Arfip2 Arfaptin-2, Rattus norvegicus

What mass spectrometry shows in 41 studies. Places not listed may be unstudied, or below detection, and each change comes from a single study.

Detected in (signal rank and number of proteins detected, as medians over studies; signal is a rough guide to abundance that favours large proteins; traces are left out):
submandibular gland | #1100 of 4700 (1 study)
INS-1 832/13 cells | #1400 of 3200 (1 study)
cerebellum molecular layer | #2000 of 5100 (1 study)
PC12 cells | #1500 of 2900 (2 studies, 1300 to 1700)
INS-1E cells | #3000 of 10000 (1 study)
cerebellar white matter | #2100 of 4900 (1 study)
kidney | #2600 of 7300 (3 studies, 1800 to 5600)
prostate | #1900 of 3900 (1 study)
lateral septum | #1900 of 3800 (1 study)
spinal cord | #2300 of 5500 (4 studies, 1400 to 4200)
medial prefrontal cortex | #2100 of 4500 (1 study)
hippocampus | #2200 of 4800 (7 studies, 1200 to 3900)
medial amygdala | #2200 of 4500 (1 study)
brain | #1900 of 3300 (6 studies, 1300 to 2800)
nucleus accumbens | #2600 of 5900 (2 studies, 2000 to 3300)
cerebral cortex | #2200 of 3900 (1 study)
neocortex | #2000 of 3300 (1 study)
frontal cortex | #2700 of 5800 (2 studies, 2400 to 2900)
INS-1 cells | #2600 of 4600 (1 study)
cultured neuronal cells | #3100 of 6300 (1 study)
heart primordium | #3700 of 7200 (1 study)
bone marrow mesenchymal stromal cells | #4300 of 7300 (1 study)
neurointermediate lobe of pituitary | #4400 of 7400 (2 studies, 3600 to 5300)
lung | #4200 of 6400 (2 studies, 1500 to 6900)
primitive heart tube | #4500 of 7100 (1 study)

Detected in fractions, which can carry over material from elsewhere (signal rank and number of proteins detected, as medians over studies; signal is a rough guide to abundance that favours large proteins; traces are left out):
brain, synaptic vesicles | #170 of 3200 (1 study)
INS-1E cells, cytoplasm | #1600 of 6800 (1 study)

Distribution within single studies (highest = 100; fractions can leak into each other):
fractions of INS-1E cells: cytoplasm 100, whole 40, membranes 5, nucleus 5

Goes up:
angiotumoroids of primary rat breast tumor cells co-cultured with adipose-derived microvascular fragments in low-attachment culture vs spheroids of rat adipose-derived microvascular fragments grown in low-attachment culture; angiotumoroid (tumor cells plus microvascular fragments) vs microvascular fragment spheroid: quantified only in Angiotumoroid (n=4)

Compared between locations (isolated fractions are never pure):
Rattus norvegicus INS-1E cells; cytoplasm vs total lysate: 1.9× higher (n=3)
Rattus norvegicus INS-1E cells; membrane fraction vs total lysate: 7.9× lower (n=3)
Rattus norvegicus INS-1E cells; nucleus vs total lysate: 8.6× lower (n=3)
Rattus norvegicus; liver vs brain: 3.8× lower (n=8, technical repeats)